NCAPD2, Condensin complex subunit 1 in Sus scrofa [F1SLS9]

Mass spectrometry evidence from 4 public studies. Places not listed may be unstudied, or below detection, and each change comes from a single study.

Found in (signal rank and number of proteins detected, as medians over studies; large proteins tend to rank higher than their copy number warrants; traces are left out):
- anterior pituitary cells  no. 1500 of 6400 (1 study)
- granulosa cells  no. 1200 of 3700 (2 studies, 720 to 1600)
- pancreatic ductal organoids  no. 2600 of 8300 (1 study)